# Trypanosoma cruzi TCDM_07814 (GRAM domain-containing protein)

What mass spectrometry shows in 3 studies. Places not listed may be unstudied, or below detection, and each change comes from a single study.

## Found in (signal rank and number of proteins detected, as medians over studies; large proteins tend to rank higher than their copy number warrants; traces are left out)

- cultured cells (Trypanosoma cruzi with Rattus norvegicus) [no. 360 of 3100 (1 study)]
- cultured cells [no. 520 of 3200 (3 studies, 350 to 1100)]
- cultured cells [no. 600 of 1900 (1 study)]

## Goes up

- Trypanosoma cruzi Sylvio X10 metacyclic trypomastigotes purified from culture vs Trypanosoma cruzi Sylvio X10 epimastigotes from axenic culture | metacyclic trypomastigotes vs epimastigotes | 2× (n=4)
- Trypanosoma cruzi Sylvio X10 amastigotes purified from infected H9-C2 cardiomyocyte cultures vs Trypanosoma cruzi Sylvio X10 epimastigotes from axenic culture | amastigotes vs epimastigotes | 3.6× (n=4)
- Trypanosoma cruzi Sylvio X10 cell culture-derived trypomastigotes from infected H9-C2 cardiomyocyte cultures vs Trypanosoma cruzi Sylvio X10 epimastigotes from axenic culture | cell-derived trypomastigotes vs epimastigotes | 1.5× (n=4)